**LUC7L3 (LUC7 like 3 pre-mRNA splicing factor) in Chlorocebus sabaeus [A0A0D9QZK7]**

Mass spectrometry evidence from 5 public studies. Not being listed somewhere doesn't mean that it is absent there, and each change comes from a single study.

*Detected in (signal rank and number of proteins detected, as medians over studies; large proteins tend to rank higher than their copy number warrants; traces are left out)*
- COS-7 cells; rank 1200 of 7900 (1 study)
- Vero E6 cells (Chlorocebus sabaeus with Severe acute respiratory syndrome coronavirus 2); rank 1300 of 4300 (4 studies, 760 to 2500)
- Vero E6 cells; rank 1500 of 5100 (2 studies, 450 to 2500)